== Mus musculus Siglec1, Sialoadhesin ==

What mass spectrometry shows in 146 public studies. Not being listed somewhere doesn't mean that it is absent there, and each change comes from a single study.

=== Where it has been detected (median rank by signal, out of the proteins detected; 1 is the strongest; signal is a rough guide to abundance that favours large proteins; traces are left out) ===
- preosteoclasts — rank 72 of 5600 (1 study)
- dorsal root ganglion macrophages — rank 110 of 1900 (1 study)
- alveolar macrophages — rank 240 of 4000 (1 study)
- liver-recruited macrophages — rank 340 of 4600 (1 study)
- hepatocellular carcinoma tumor — rank 190 of 1100 (1 study)
- mammary xenograft tumor (Homo sapiens with Mus musculus) — rank 560 of 8100 (1 study)
- cultured microglia — rank 730 of 7000 (1 study)
- bone marrow-derived macrophages — rank 660 of 4300 (12 studies, middle half 400 to 910)
- gonadal white adipocytes — rank 900 of 7600 (1 study)
- preMegE bone marrow progenitors — rank 760 of 4200 (1 study)
- femur — rank 1000 of 6200 (1 study)
- hematopoietic stem cells — rank 540 of 1500 (3 studies, 280 to 710)
- bone marrow — rank 940 of 4400 (4 studies, 460 to 1400)
- monocytic MDSCs — rank 620 of 1900 (1 study)
- cecal submucosal edema — rank 670 of 2100 (1 study)
- pelvis — rank 1200 of 6100 (1 study)
- lineage-negative bone marrow cells — rank 970 of 4000 (1 study)
- aorta — rank 1000 of 4400 (3 studies, 640 to 2600)
- subcutaneous white adipose tissue — rank 1200 of 6100 (3 studies, 1200 to 1400)
- forearm bone — rank 1300 of 6400 (1 study)
- spleen — rank 1500 of 7500 (9 studies, middle half 1300 to 1900)
- immortalized macrophages — rank 740 of 1900 (1 study)
- splenic red pulp macrophages — rank 1400 of 6400 (1 study)
- small intestine — rank 1500 of 6900 (1 study)
- preCFU-E bone marrow progenitors — rank 1300 of 4400 (1 study)
- fetal liver HSPCs — rank 1200 of 3800 (1 study)
- bone marrow neutrophils — rank 1200 of 4000 (3 studies, 620 to 1400)
- immortalized bone marrow-derived macrophages — rank 1200 of 3900 (4 studies, 930 to 1800)
- calvaria — rank 1300 of 4600 (1 study)
- adipose tissue — rank 1600 of 6500 (1 study)
- RAW264.7 cells — rank 1100 of 2800 (3 studies, 520 to 2000)
- N9 microglia — rank 1600 of 6300 (1 study)
- Hoxb8-derived macrophages — rank 1400 of 4300 (1 study)
- BV-2 cells — rank 1600 of 5300 (2 studies)
- bone marrow-derived dendritic cells (Mus musculus with Murine coronavirus) — rank 1100 of 2600 (1 study)
- bone marrow-derived dendritic cells — rank 1100 of 2600 (1 study)
- microglia — rank 1800 of 6300 (5 studies, 650 to 4400)
- macrophages — rank 1800 of 5500 (2 studies, 660 to 3000)
- distal colon — rank 2200 of 6000 (1 study)
- subcutaneous adipose tissue — rank 2300 of 6200 (2 studies, 1600 to 3000)
- proximal colon — rank 2400 of 5900 (1 study)
- ovary — rank 2400 of 5900 (1 study)
- gonadal adipose tissue — rank 2600 of 6400 (1 study)
- bone marrow inflammatory monocytes — rank 2600 of 6700 (1 study)
- visceral adipose tissue — rank 2900 of 6400 (2 studies, 2600 to 3200)
- ileum — rank 2900 of 6100 (1 study)
- sublingual gland — rank 2300 of 3900 (1 study)
- liver sinusoidal endothelial cells — rank 3000 of 6500 (1 study)
- epididymal white adipose tissue — rank 3000 of 6200 (3 studies, 760 to 3400)
- osteoclasts — rank 2300 of 3500 (1 study)
- large intestine — rank 3500 of 7300 (1 study)
- hepatocytes — rank 3000 of 5300 (2 studies, 2200 to 3700)
- spinal cord macrophages — rank 3900 of 8400 (1 study)
- liver — rank 3300 of 6000 (27 studies, middle half 2900 to 4000)
- lung tumor — rank 3300 of 5500 (1 study)
- brown adipose tissue — rank 3600 of 6600 (2 studies, 2800 to 4400)
- colon — rank 4100 of 8200 (2 studies, 3600 to 4500)
- T cells — rank 3600 of 6100 (1 study)
- heart — rank 3200 of 4900 (3 studies, 660 to 3500)
- sciatic nerve — rank 3900 of 7000 (3 studies, 1600 to 4800)
- pancreas — rank 4300 of 7900 (1 study)
- cortical astrocytes — rank 3900 of 6500 (1 study)
- BMA3.1A7 cells — rank 3600 of 5500 (1 study)
- jejunum — rank 4300 of 7600 (2 studies, 3500 to 5100)
- lung — rank 4300 of 7700 (6 studies, 1400 to 5900)
- IMG microglial cells — rank 4400 of 7700 (2 studies, 4100 to 4700)
- NSC-34 cells — rank 4000 of 6300 (1 study)
- thoracic aorta — rank 4500 of 7900 (1 study)
- diaphragm — rank 4300 of 6100 (1 study)
- stomach — rank 4800 of 7700 (3 studies, 3900 to 4900)
- CD4+ T cells — rank 4700 of 7200 (2 studies, 4500 to 4900)
- kidney — rank 5100 of 8100 (4 studies, 1600 to 6300)
- brain — rank 6300 of 11000 (1 study)

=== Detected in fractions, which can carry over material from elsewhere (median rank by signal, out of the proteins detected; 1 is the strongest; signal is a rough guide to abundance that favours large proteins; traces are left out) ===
- spleen, integral membranes — rank 17 of 2200 (1 study)
- bone marrow-derived macrophages, phagosomes — rank 42 of 2100 (1 study)
- splenic dendritic cells, plasma membrane — rank 100 of 1400 (1 study)
- lung, integral membranes — rank 410 of 2200 (1 study)
- urinary bladder, integral membranes — rank 490 of 1800 (1 study)
- gonadal white adipocytes, culture medium — rank 1200 of 6900 (1 study)
- bone marrow neutrophils, neutrophil extracellular traps — rank 1400 of 4600 (1 study)

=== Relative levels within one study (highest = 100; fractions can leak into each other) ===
- lung 100
- cultured microglia 100, BV-2 cells 27
- subcutaneous white adipose tissue 100, bone marrow 100, spleen 63, gonadal adipose tissue 30, down to heart 17

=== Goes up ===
- adipocyte-derived extracellular vesicles from epididymal white adipose tissue of male C57BL/6J mice, isolated by ultracentrifugation | obese vs lean mice, ultracentrifugation-isolated AdEVs | 3.3× (n=4)
- adipocyte-derived extracellular vesicles from epididymal white adipose tissue of male C57BL/6J mice, isolated by size-exclusion chromatography | obese vs lean mice, SEC-isolated AdEVs | 5.5× (n=4)
- whole aorta of Srf-floxed mice treated with tamoxifen | smooth muscle Srf knockout vs Cre-negative control | 1.5× (n=6)
- B cells purified from lymph nodes of adult C57BL/6 mice | anti-CD40 + IL-4 (40 h) vs naive | 5× (n=3)
- membrane fraction of bone marrow cells from INR leukemic mice co-cultured with bone marrow endothelial cells | Compound 27 Elovl1 inhibitor (7 days) vs vehicle | 11× (n=3)
- brain of C57BL/6J mice | 4 weeks vs 1 week of age | 8.9× (n=9)
- decellularized extracellular matrix of colon from mice | DSS colitis day 10 vs healthy | 9.6× (n=5)
- distal colon of mice | treated vs untreated | 2× (n=8)
- epididymal visceral white adipose tissue of mice | 8 weeks high-fat diet vs 8 weeks regular chow | 20× (n=5)
- epididymal visceral white adipose tissue of mice | 4 weeks high-fat diet then 4 weeks chow vs 8 weeks regular chow | 17× (n=5)
- heart tissue of mice | heterozygous Chchd10 mutant knock-in vs wild type | 1.6× (n=4)
- immortalized adult-derived mouse microglial (IMG) cells | LPS (24 h) vs untreated, in wild type cells | 2.2× (n=3)
- immortalized bone-marrow-derived macrophages from mice | Pam3CSK4 (100 ng/mL, 6 h) vs untreated | 3.8× (n=3)
- immortalized bone-marrow-derived macrophages from mice | extracellular Kdo2-lipid A (1 ng/mL, 24 h) vs untreated | 2.3× (n=3)
- immortalized bone-marrow-derived macrophages from mice | transfected Kdo2-lipid A (1 ng/mL, 24 h) vs untreated | 2.8× (n=3)
- immortalized bone-marrow-derived macrophages from mice | Pam3CSK4 priming then transfected Kdo2-lipid A vs untreated | 3.2× (n=3)
- immortalized bone-marrow-derived macrophages from mice | Pam3CSK4 priming then transfected lipid IVa vs untreated | 3.6× (n=3)
- kidney of adult mice | unilateral ureteral obstruction vs sham operation | quantified only in UUO (n=5)
- kidney of mice with hepatocyte-specific Uox deletion and control mice | liver-specific Uox knockout vs control | 2.2× (n=6)
- Lin-negative leukemia stem cells sorted from spleens of leukemic mice | Slc6a6 (TauT) knockout vs wild type | 2.1× (n=5)
- liver of mice | CDAHFD vs regular chow | 2× (n=6)
- liver of male C57BL/6 mice | CCl4 vs olive oil control | 1.6× (n=3)
- cytoplasmic fraction of livers from 3-month-old C57BL/6 mice | hepatocyte-specific Atg7 knockout vs control | 7.8×
- liver of adult male CD2F1 mice | C26 tumour-bearing cachexia vs PBS control, both vehicle-treated | 1.5× (n=4)
- liver of mice | high-fat diet vs normal chow diet | 1.7× (n=8)
- lung tissue of mice | bleomycin-induced fibrosis at day 28 vs healthy day 0 | 3.2× (n=4)
- lung tissue of mice | bleomycin vs saline, in Vcan heterozygous mice | 4.4× (n=3)
- lung of adult C57BL/6J mice | bleomycin (21 days) vs PBS, in wild type | 1.5× (n=3)
- proximal colon of mice | treated vs untreated | 1.9× (n=8)
- mouse RAW264.7 macrophage cell line | IFN-γ and LPS (24 h) vs untreated | 4.3× (n=3, technical repeats)
- RAW264.7-Dox-Cas9 mouse macrophage cells with Cas9 induced by doxycycline | LPS vs untreated, in ROSA control knockout cells | 13× (n=3)
- right ventricle of adult mice | chronic hypoxia vs standard chow diet (normoxia) | quantified only in RV hypoxia (n=4)
- sciatic nerve of C57BL/6J mice | 14-week-old vs 4-week-old females | 1.7× (n=3)
- spleen of C57BL/6J mice | 4 weeks vs 1 week of age | 2.9× (n=10)
- testis of 11-month-old male mice | human aromatase overexpression (AROM+) vs wild type | quantified only in AROM+ (n=3)

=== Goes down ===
- primary B cells from mouse lymph nodes | activated vs naive | quantified only in Naive (n=3)
- B cells purified from lymph nodes of adult C57BL/6 mice | anti-IgM (40 h) vs naive | 4.9× (n=3)
- brown adipose tissue of adult male C57BL/6J mice | diet-induced obesity (high-fat diet) vs normal chow control | quantified only in chow control (n=6)
- medium conditioned for 24 h by gonadal white adipose tissue adipocytes from high-fat-diet-fed mice | medium from Atg7 knockout adipocytes vs medium from wild type adipocytes, both on high-fat diet | 2.6× (n=4)
- immortalized adult-derived mouse microglial (IMG) cells | Kdm5b knockout pool vs wild type, both with 50 mM ethanol for 24 h | 1.6× (n=3)
- immortalized adult-derived mouse microglial (IMG) cells | Kdm5b knockout pool vs wild type, both with LPS for 24 h | 2.1× (n=3)
- kidney of C57BL/6J mice | 4 weeks vs 1 week of age | 2.4× (n=10)
- liver of male C57BL/6 mice | NPLC0393 vs no NPLC0393, both with CCl4 | 1.3× (n=3)
- liver of C57BL/6J mice | 4 weeks vs 1 week of age | 2.3× (n=10)
- purified monocytic myeloid-derived suppressor cells differentiated ex vivo from bone marrow of C57BL/6 mice vs ex vivo differentiated bone marrow-derived myeloid cells of C57BL/6 mice cultured in B16F0-MCSF conditioned medium | monocytic MDSC vs TAM | 3× (n=3)
- FACS-sorted preCFU-E progenitors (Lin- Sca-1- c-kit+ CD41- FcgRII/III- CD150+ CD105+) from mouse bone marrow | Ptbp1 knockout vs wild type | 2.3× (n=3)
- FACS-sorted preMegE progenitors (Lin- Sca-1- c-kit+ CD41- FcgRII/III- CD150+ CD105-) from mouse bone marrow | Ptbp1 knockout vs wild type | 2.7× (n=3)
- primary hepatocytes isolated from liver of adult male C57BL/6NTac mice and 2D-cultured vs liver of adult male C57BL/6NTac mice | 24 h 2D culture of primary hepatocytes vs whole liver | quantified only in Liver (n=8)
- RAW264.7-Dox-Cas9 mouse macrophage cells with Cas9 induced by doxycycline | Psmb7 knockout vs ROSA control knockout, both stimulated with LPS | 1.7× (n=3)
- subcutaneous white adipose tissue of adult male C57BL/6 mice | high-fat diet in low responders vs control diet | 3.2× (n=5)

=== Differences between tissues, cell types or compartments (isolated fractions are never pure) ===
- Mus musculus | liver vs brain | 1.5× higher (n=2)
- Mus musculus | lung vs kidney | quantified only in lung (n=3)
- Mus musculus | pDC vs cDC1 | 5.9× lower (n=4)
- Mus musculus | pDC vs cDC2 | 4.9× lower (n=4)
- Mus musculus | preCFU-E vs preMegE, both wild type | 2.1× lower (n=3)

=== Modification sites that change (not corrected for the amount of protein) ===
- S1677 phosphorylation (Q62230): mouse 3T3-L1 adipocytes differentiated in culture | TNF vs untreated, both insulin-stimulated | 1.8× higher (n=4)